**PS 38:7**

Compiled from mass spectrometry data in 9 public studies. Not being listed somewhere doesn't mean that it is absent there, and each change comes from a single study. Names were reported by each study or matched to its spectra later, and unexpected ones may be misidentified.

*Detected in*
liver (Mus musculus); 3 studies
BT-549 cells (Homo sapiens); 1 study
prostate (Homo sapiens); 1 study
RCC4 cells (Homo sapiens); 1 study
kidney (Mus musculus); 1 study
testis (Mus musculus); 1 study
cerebral cortex (Mus musculus); 1 study
skeletal muscle (Mus musculus); 1 study
brain (Mus musculus); 1 study
spinal cord (Mus musculus); 1 study
blood serum (Mus musculus); 1 study
liver tumor (Mus musculus); 1 study

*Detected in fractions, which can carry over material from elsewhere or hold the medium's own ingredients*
skeletal muscle, mitochondria (Mus musculus); 1 study

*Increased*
eleostearic acid (25 µM, 8 h) vs vehicle, both with non-targeting siRNA [human BT-549 breast cancer cells]: 9-fold (n=3)
eleostearic acid (25 µM, 8 h) vs vehicle, both with ACSL1 siRNA [human BT-549 breast cancer cells]: 11-fold (n=3)

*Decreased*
ACSL1 siRNA vs non-targeting siRNA, both with vehicle [human BT-549 breast cancer cells]: 1.5-fold (n=3)
Fads2 knockout vs wild type [kidney of 8-10 week old male C57BL/6J mice]: 1.9-fold (n=3)
prostate cancer vs adjacent benign tissue [prostate tissue from prostate cancer patients]: 1.8-fold (n=48)
Fads2 knockout vs wild type [testis of 8-10 week old male C57BL/6J mice]: 2.5-fold (n=3)